== Mus musculus Dram2 (DNA damage-regulated autophagy modulator protein 2) ==

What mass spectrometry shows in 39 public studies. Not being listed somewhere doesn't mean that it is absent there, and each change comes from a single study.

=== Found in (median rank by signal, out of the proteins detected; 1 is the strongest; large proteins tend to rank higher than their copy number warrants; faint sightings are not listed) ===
splenic red pulp macrophages — rank 1200 of 6400 (1 study)
liver-recruited macrophages — rank 1600 of 4600 (1 study)
peritoneal macrophages — rank 2300 of 6800 (1 study)
liver sinusoidal endothelial cells — rank 2300 of 6500 (1 study)
intestinal epithelial cells — rank 2900 of 7300 (1 study)
spinal cord stem cell cultures — rank 3900 of 7700 (1 study)
cultured microglia — rank 3700 of 7000 (1 study)
kidney — rank 3800 of 7400 (5 studies, 3000 to 5200)
BV-2 cells — rank 4100 of 8100 (1 study)
colon epithelial cells — rank 4000 of 7700 (1 study)
microglia — rank 3800 of 7000 (3 studies, 1500 to 6300)
spleen — rank 4300 of 8100 (3 studies, 3200 to 5200)
kidney tubules — rank 4000 of 6600 (1 study)
liver — rank 4600 of 8300 (6 studies, 3400 to 6000)
bone marrow-derived macrophages — rank 4100 of 6400 (2 studies, 4000 to 4100)
intestine — rank 4600 of 8000 (1 study)
small intestine — rank 4400 of 6900 (1 study)
lung — rank 4800 of 8200 (2 studies, 4500 to 5200)
brown adipose tissue — rank 4600 of 7000 (2 studies, 3800 to 5400)
large intestine — rank 4800 of 7300 (1 study)
colon — rank 5600 of 9400 (2 studies, 4700 to 6600)
pancreatic cancer cells — rank 4900 of 7100 (1 study)
kidney glomerulus — rank 5500 of 8800 (1 study)
spinal cord macrophages — rank 5800 of 8400 (1 study)

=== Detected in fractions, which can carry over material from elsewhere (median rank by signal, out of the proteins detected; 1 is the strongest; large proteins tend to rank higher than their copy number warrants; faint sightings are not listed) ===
brain microvessels, microvascular fragments — rank 2500 of 9100 (1 study)

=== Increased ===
Compound 27 Elovl1 inhibitor (7 days) vs vehicle [membrane fraction of bone marrow cells from INR leukemic mice co-cultured with bone marrow endothelial cells]: 2x (n=3)
LPS plus dexamethasone vs LPS alone (24 h) [bone marrow-derived macrophages differentiated in vitro with M-CSF from C57BL/6J mice]: 1.5x (n=4)
treated vs untreated [distal colon of mice]: 2.1x (n=8)
4 weeks vs 1 week of age [kidney of C57BL/6J mice]: 1.6x (n=10)
Cln3Δex7/8 homozygous vs control, at 3 months of age [acutely isolated (CD11b MACS) microglia from mice]: 2x (n=5)
Cln3Δex7/8 homozygous vs control, at 12 months of age [acutely isolated (CD11b MACS) microglia from mice]: 1.8x (n=4)
4 weeks vs 1 week of age [spleen of C57BL/6J mice]: 1.7x (n=10)

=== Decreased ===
26-month-old vs young [small intestinal crypts of male mice]: quantified only in Young (n=4)

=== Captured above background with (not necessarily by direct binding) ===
LysoTag lysosome IP vs mock IP, wild-type VPS35 [anti-HA pull-downs from immortalized mouse embryonic fibroblasts]: quantified only in WT lysosome IP (n=6)
LysoTag lysosome IP vs mock IP, VPS35 D620N [anti-HA pull-downs from immortalized mouse embryonic fibroblasts]: quantified only in D620N lysosome IP (n=6)
LysoTag lysosome IP vs mock IP [anti-HA pull-downs from homozygous VPS35 D620N knock-in mouse embryonic fibroblasts]: 10x (n=6)
LysoTag (L+) lysosome IP vs control (L-) IP [lysosome immunoprecipitates from liver of adult mice]: 71x (n=3)

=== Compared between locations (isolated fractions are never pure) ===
brain capillary fraction vs whole brain lysate [Mus musculus]: quantified only in brain capillaries (n=4)